# ROBO1 – Uncharacterized protein, Gallus gallus

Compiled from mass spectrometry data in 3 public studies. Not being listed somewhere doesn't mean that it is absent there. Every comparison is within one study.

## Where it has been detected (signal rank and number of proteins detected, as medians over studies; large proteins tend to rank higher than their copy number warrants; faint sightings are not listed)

- brain: no. 2500 of 6300 (1 study)
- chondrogenic micromass culture: no. 3000 of 5900 (1 study)

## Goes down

- day 15 vs day 1 of chondrogenic culture [chondrogenic micromass cultures from chicken embryonic limb bud chondroprogenitor cells]: quantified only in Day 1 (n=3)
- day 6 vs day 1 of chondrogenic culture [chondrogenic micromass cultures from chicken embryonic limb bud chondroprogenitor cells]: 1.8x (n=3)

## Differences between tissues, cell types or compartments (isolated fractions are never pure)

- migrasomes (collagen) vs cell body [Gallus gallus embryo cells]: 2.8x higher (n=3)